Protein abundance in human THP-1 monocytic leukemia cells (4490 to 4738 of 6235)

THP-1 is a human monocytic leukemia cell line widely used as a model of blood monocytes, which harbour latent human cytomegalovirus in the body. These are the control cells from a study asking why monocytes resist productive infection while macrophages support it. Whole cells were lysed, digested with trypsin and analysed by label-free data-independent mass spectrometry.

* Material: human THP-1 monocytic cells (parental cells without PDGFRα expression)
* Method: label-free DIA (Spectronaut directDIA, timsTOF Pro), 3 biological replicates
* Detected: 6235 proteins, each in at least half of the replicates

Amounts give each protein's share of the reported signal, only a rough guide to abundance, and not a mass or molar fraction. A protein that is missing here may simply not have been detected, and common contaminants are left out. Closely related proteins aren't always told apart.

* TAF6 [P49848]: 24 ppm
* RPP38 [P78345]: 24 ppm
* MAN2B2 [Q9Y2E5]: 24 ppm
* VAMP3 [Q15836]: 24 ppm
* UTP25 [Q68CQ4]: 24 ppm
* VPS72 [Q15906]: 24 ppm
* LZTFL1 [Q9NQ48]: 24 ppm
* UNG [P13051]: 24 ppm
* STAM [Q92783]: 24 ppm
* PON2 [Q15165]: 24 ppm
* ZBTB8OS [Q8IWT0]: 24 ppm
* RAB29 [O14966]: 24 ppm
* ERI3 [O43414]: 24 ppm
* TLK2 [Q86UE8]: 24 ppm
* FAM118B [Q9BPY3]: 24 ppm
* RGS14 [O43566]: 24 ppm
* CISD1 [Q9NZ45]: 23 ppm
* SIRT6 [Q8N6T7]: 23 ppm
* CNOT8 [Q9UFF9]: 23 ppm
* SLC25A40 [Q8TBP6]: 23 ppm
* RPAP1 [Q9BWH6]: 23 ppm
* COA1 [Q9GZY4]: 23 ppm
* TSEN2 [Q8NCE0]: 23 ppm
* MRPS6 [P82932]: 23 ppm
* MNAT1 [P51948]: 23 ppm
* ZNF691 [Q5VV52]: 23 ppm
* ACTR1B [P42025]: 23 ppm
* TANK [Q92844]: 23 ppm
* ZNF189 [O75820]: 23 ppm
* LRSAM1 [Q6UWE0]: 23 ppm
* PRMT9 [Q6P2P2]: 23 ppm
* UQCC2 [Q9BRT2]: 23 ppm
* CEP41 [Q9BYV8]: 23 ppm
* PSEN1 [P49768]: 23 ppm
* COG1 [Q8WTW3]: 23 ppm
* RCOR3 [Q9P2K3]: 23 ppm
* KATNB1 [Q9BVA0]: 23 ppm
* ARID4B [Q4LE39]: 23 ppm
* MBLAC2 [Q68D91]: 23 ppm
* TRNAU1AP [Q9NX07]: 23 ppm
* NEK7 [Q8TDX7]: 23 ppm
* PCIF1 [Q9H4Z3]: 23 ppm
* WT1 [P19544]: 23 ppm
* RAB22A [Q9UL26]: 23 ppm
* HOXA13 [P31271]: 23 ppm
* ARMC10 [Q8N2F6]: 23 ppm
* BBX [Q8WY36]: 23 ppm
* MAP3K2 [Q9Y2U5]: 23 ppm
* GMEB1 [Q9Y692]: 23 ppm
* CHPF2 [Q9P2E5]: 23 ppm
* GTF2H4 [Q92759]: 23 ppm
* GCC1 [Q96CN9]: 23 ppm
* SP1 [P08047]: 23 ppm
* MT-ND1 [P03886]: 23 ppm
* SMARCAD1 [Q9H4L7]: 23 ppm
* CCDC117 [Q8IWD4]: 23 ppm
* CLGN [O14967]: 23 ppm
* ITCH [Q96J02]: 23 ppm
* FN3K [Q9H479]: 23 ppm
* PNPLA6 [Q8IY17]: 23 ppm
* MTFP1 [Q9UDX5]: 23 ppm
* ATG16L1 [Q676U5]: 23 ppm
* NRM [Q8IXM6]: 23 ppm
* CLK2 [P49760]: 23 ppm
* PPP1R27 [Q86WC6]: 23 ppm
* PDE3B [Q13370]: 23 ppm
* SMG7 [Q92540]: 23 ppm
* C2orf69 [Q8N8R5]: 23 ppm
* ZNF800 [Q2TB10]: 23 ppm
* PDCD2 [Q16342]: 23 ppm
* POP4 [O95707]: 23 ppm
* NRBF2 [Q96F24]: 23 ppm
* CYB5R4 [Q7L1T6]: 23 ppm
* RNF41 [Q9H4P4]: 23 ppm
* CFD [P00746]: 23 ppm
* SLC39A10 [Q9ULF5]: 23 ppm
* ACOT4 [Q8N9L9]: 23 ppm
* HERC2 [O95714]: 23 ppm
* POLRMT [O00411]: 23 ppm
* APOO [Q9BUR5]: 23 ppm
* MSI2 [Q96DH6]: 23 ppm
* SLC35F2 [Q8IXU6]: 23 ppm
* CANT1 [Q8WVQ1]: 23 ppm
* MED18 [Q9BUE0]: 23 ppm
* CHML [P26374]: 23 ppm
* CD276 [Q5ZPR3]: 23 ppm
* GINS4 [Q9BRT9]: 23 ppm
* CDK4 [P11802]: 23 ppm
* CES3 [Q6UWW8]: 23 ppm
* ZNF280C [Q8ND82]: 23 ppm
* SLC35A1 [P78382]: 23 ppm
* UQCRH [P07919]: 23 ppm
* DMRTA2 [Q96SC8]: 23 ppm
* ADD3 [Q9UEY8]: 23 ppm
* ANXA3 [P12429]: 23 ppm
* ARL14EP [Q8N8R7]: 23 ppm
* TRAFD1 [O14545]: 23 ppm
* WRNIP1 [Q96S55]: 23 ppm
* CHUK [O15111]: 22 ppm
* ADA2 [Q9NZK5]: 22 ppm
* EOGT [Q5NDL2]: 22 ppm
* ZWILCH [Q9H900]: 22 ppm
* NOL12 [Q9UGY1]: 22 ppm
* MAP2K7 [O14733]: 22 ppm
* RIOK2 [Q9BVS4]: 22 ppm
* UBE4B [O95155]: 22 ppm
* CHPF [Q8IZ52]: 22 ppm
* VPS26C [O14972]: 22 ppm
* KIF23 [Q02241]: 22 ppm
* DHRSX [Q8N5I4]: 22 ppm
* ELMOD2 [Q8IZ81]: 22 ppm
* STXBP6 [Q8NFX7]: 22 ppm
* MBP [P02686]: 22 ppm
* HEXIM1 [O94992]: 22 ppm
* INO80B [Q9C086]: 22 ppm
* PPP2R5A [Q15172]: 22 ppm
* RFK [Q969G6]: 22 ppm
* WDR73 [Q6P4I2]: 22 ppm
* TRMT11 [Q7Z4G4]: 22 ppm
* CCR1 [P32246]: 22 ppm
* TRIM4 [Q9C037]: 22 ppm
* PDCD2L [Q9BRP1]: 22 ppm
* MRPS21 [P82921]: 22 ppm
* SUDS3 [Q9H7L9]: 22 ppm
* MITD1 [Q8WV92]: 22 ppm
* INTS12 [Q96CB8]: 22 ppm
* TP53I3 [Q53FA7]: 22 ppm
* SLC7A6OS [Q96CW6]: 22 ppm
* TRIM59 [Q8IWR1]: 22 ppm
* SEZ6L2 [Q6UXD5]: 22 ppm
* DOP1B [Q9Y3R5]: 22 ppm
* FCHO2 [Q0JRZ9]: 22 ppm
* MRPL42 [Q9Y6G3]: 22 ppm
* TMEM65 [Q6PI78]: 22 ppm
* ZMYM2 [Q9UBW7]: 22 ppm
* GDAP2 [Q9NXN4]: 22 ppm
* MRM2 [Q9UI43]: 22 ppm
* GPC3 [P51654]: 22 ppm
* STXBP5 [Q5T5C0]: 22 ppm
* LY75 [O60449]: 22 ppm
* SNX4 [O95219]: 22 ppm
* HACL1 [Q9UJ83]: 22 ppm
* SRBD1 [Q8N5C6]: 22 ppm
* ARRB2 [P32121]: 22 ppm
* SPECC1 [Q5M775]: 22 ppm
* ISCA2 [Q86U28]: 22 ppm
* ACTMAP [Q5BKX5]: 22 ppm
* TPMT [P51580]: 22 ppm
* HSD17B8 [Q92506]: 22 ppm
* HDHD3 [Q9BSH5]: 22 ppm
* MTO1 [Q9Y2Z2]: 22 ppm
* FLYWCH2 [Q96CP2]: 22 ppm
* MRGBP [Q9NV56]: 22 ppm
* BCKDHB [P21953]: 22 ppm
* ZNF316 [A6NFI3]: 22 ppm
* ZC3H7A [Q8IWR0]: 22 ppm
* SELENOS [Q9BQE4]: 22 ppm
* DACH1 [Q9UI36]: 22 ppm
* IL10RB [Q08334]: 22 ppm
* FIS1 [Q9Y3D6]: 22 ppm
* DNASE1L1 [P49184]: 22 ppm
* PRRC2B [Q5JSZ5]: 22 ppm
* NTHL1 [P78549]: 22 ppm
* HLA-DPB1 [P04440]: 22 ppm
* PRSS12 [P56730]: 22 ppm
* SLC25A44 [Q96H78]: 22 ppm
* KIDINS220 [Q9ULH0]: 22 ppm
* PRKAB1 [Q9Y478]: 22 ppm
* ATP11A [P98196]: 22 ppm
* FNDC3B [Q53EP0]: 22 ppm
* POU2F1 [P14859]: 22 ppm
* DDX31 [Q9H8H2]: 22 ppm
* DPY19L4 [Q7Z388]: 22 ppm
* ZKSCAN1 [P17029]: 22 ppm
* RNASE2 [P10153]: 22 ppm
* WDR76 [Q9H967]: 22 ppm
* KCT2 [Q8NC54]: 22 ppm
* DAPP1 [Q9UN19]: 22 ppm
* STK32C [Q86UX6]: 22 ppm
* TBP [P20226]: 22 ppm
* RSPRY1 [Q96DX4]: 22 ppm
* AGAP3 [Q96P47]: 22 ppm
* AFG2B [Q9BVQ7]: 22 ppm
* PHC3 [Q8NDX5]: 22 ppm
* RPUSD3 [Q6P087]: 22 ppm
* MAN1A1 [P33908]: 22 ppm
* PTPN9 [P43378]: 22 ppm
* CERT1 [Q9Y5P4]: 22 ppm
* PKN2 [Q16513]: 22 ppm
* ADPRH [P54922]: 22 ppm
* BRF1 [Q92994]: 21 ppm
* ATXN3 [P54252]: 21 ppm
* WDR81 [Q562E7]: 21 ppm
* GPALPP1 [Q8IXQ4]: 21 ppm
* ALKBH3 [Q96Q83]: 21 ppm
* IFRD2 [Q12894]: 21 ppm
* YIF1A [O95070]: 21 ppm
* NCS1 [P62166]: 21 ppm
* QSOX2 [Q6ZRP7]: 21 ppm
* MAN2A2 [P49641]: 21 ppm
* RSRC1 [Q96IZ7]: 21 ppm
* UBE2E2 [Q96LR5]: 21 ppm
* INPP1 [P49441]: 21 ppm
* LIG4 [P49917]: 21 ppm
* MPHOSPH6 [Q99547]: 21 ppm
* GPT2 [Q8TD30]: 21 ppm
* SRR [Q9GZT4]: 21 ppm
* UBAP1 [Q9NZ09]: 21 ppm
* RIPK3 [Q9Y572]: 21 ppm
* WWP2 [O00308]: 21 ppm
* PRKD2 [Q9BZL6]: 21 ppm
* FUCA2 [Q9BTY2]: 21 ppm
* XXYLT1 [Q8NBI6]: 21 ppm
* PIGG [Q5H8A4]: 21 ppm
* SLC38A2 [Q96QD8]: 21 ppm
* FCHSD2 [O94868]: 21 ppm
* POC1A [Q8NBT0]: 21 ppm
* NKIRAS2 [Q9NYR9]: 21 ppm
* FAM3A [P98173]: 21 ppm
* PCF11 [O94913]: 21 ppm
* ALOX5 [P09917]: 21 ppm
* RNASEH1 [O60930]: 21 ppm
* RAB6B [Q9NRW1]: 21 ppm
* UNK [Q9C0B0]: 21 ppm
* POLR3F [Q9H1D9]: 21 ppm
* PIGR [P01833]: 21 ppm
* ZNF512B [Q96KM6]: 21 ppm
* MARK3 [P27448]: 21 ppm
* RFXANK [O14593]: 21 ppm
* HSD17B7 [P56937]: 21 ppm
* RWDD4 [Q6NW29]: 21 ppm
* LMBRD2 [Q68DH5]: 21 ppm
* RTN4IP1 [Q8WWV3]: 21 ppm
* PLGRKT [Q9HBL7]: 21 ppm
* SGK3 [Q96BR1]: 21 ppm
* CCP110 [O43303]: 21 ppm
* DIP2B [Q9P265]: 21 ppm
* STX6 [O43752]: 21 ppm
* RAB7B [Q96AH8]: 21 ppm
* NSMCE1 [Q8WV22]: 21 ppm
* POLB [P06746]: 21 ppm
* SPPL2B [Q8TCT7]: 21 ppm
* NSUN6 [Q8TEA1]: 21 ppm
* RAMAC [Q9BTL3]: 21 ppm
* HYAL3 [O43820]: 21 ppm
* TCEAL4 [Q96EI5]: 21 ppm
* RBM15B [Q8NDT2]: 21 ppm
* MADD [Q8WXG6]: 21 ppm
* ABI2 [Q9NYB9]: 21 ppm